**HISN4 (Imidazole glycerol phosphate synthase hisHF, chloroplastic), Arabidopsis thaliana [Q9SZ30]**

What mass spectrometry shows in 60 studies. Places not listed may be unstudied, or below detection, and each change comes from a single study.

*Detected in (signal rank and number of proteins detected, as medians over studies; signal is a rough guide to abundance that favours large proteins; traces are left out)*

cell suspension culture; no. 430 of 4800 (1 study)
cultured cells; no. 570 of 3500 (3 studies, 490 to 950)
root; no. 950 of 5700 (6 studies, 730 to 2100)
rosette; no. 860 of 3800 (3 studies, 780 to 1100)
whole plant; no. 1000 of 4600 (5 studies, 530 to 2000)
shoot; no. 1000 of 4400 (5 studies, 700 to 1800)
seedling; no. 1000 of 4000 (19 studies, middle half 730 to 1100)
mature pollen; no. 970 of 3700 (1 study)
seed; no. 1100 of 4600 (2 studies, 810 to 1400)
leaf epidermis (Arabidopsis thaliana with Fusarium graminearum); no. 1000 of 3600 (1 study)
leaf; no. 890 of 2700 (12 studies, middle half 710 to 1100)
seedling (Arabidopsis thaliana with Actinacidiphila bryophytorum); no. 980 of 2400 (1 study)
seedling (Arabidopsis thaliana with Actinacidiphila cocklensis); no. 1100 of 2400 (1 study)
leaf epidermis; no. 1500 of 3700 (1 study)
dry seed; no. 1800 of 2800 (1 study)

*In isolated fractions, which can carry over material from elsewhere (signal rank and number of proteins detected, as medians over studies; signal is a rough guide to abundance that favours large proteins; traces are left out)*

cell suspension culture, soluble fraction; no. 340 of 6000 (1 study)
leaf, chloroplasts; no. 210 of 1400 (1 study)
cotyledon, soluble fraction; no. 280 of 1800 (1 study)
leaf, ammonium sulfate fraction; no. 310 of 1300 (1 study)
hypocotyl, cytosol; no. 510 of 2900 (1 study)
seed, monosomes; no. 1500 of 6300 (1 study)
seed, polysomes; no. 1600 of 6400 (1 study)

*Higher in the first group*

rosette leaves of hydroponically grown Arabidopsis thaliana Col-0 plants | iron deficiency vs control | 1.8x (n=4)
rosette leaves of hydroponically grown Arabidopsis thaliana Col-0 plants | simultaneous copper and iron deficiency vs control | 1.9x (n=4)
seeds of Arabidopsis thaliana Col-0 | 48 h vs 26 h after imbibition | 5.5x (n=3)
whole seedlings of Arabidopsis thaliana Col-0 grown 3 days in the dark | 72 h white light vs 0 h (etiolated) | 1.5x (n=3)
whole seedlings of Arabidopsis thaliana Col-0 grown 3 days in the dark | 96 h white light vs 0 h (etiolated) | 1.6x (n=3)
Arabidopsis thaliana Col-0 plants | carbon starvation vs control with carbon | 1.6x (n=4)
Arabidopsis thaliana plants | carbon starvation vs control with carbon, in atg8 nine-gene mutant | 1.6x (n=4)

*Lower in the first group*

whole Arabidopsis thaliana plants | var1-1 mutant vs wild type, at 22 °C | 2.4x (n=3)
whole Arabidopsis thaliana plants | var1-1 mutant vs wild type, under cold stress at 12 °C | 1.7x (n=3)

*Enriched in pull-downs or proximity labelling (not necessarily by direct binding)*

streptavidin pull-downs of biotinylated proteins from Arabidopsis thaliana seedlings | Turbo-FMT pull-down vs Turbo-YFP pull-down | quantified only in Turbo-FMT (n=3)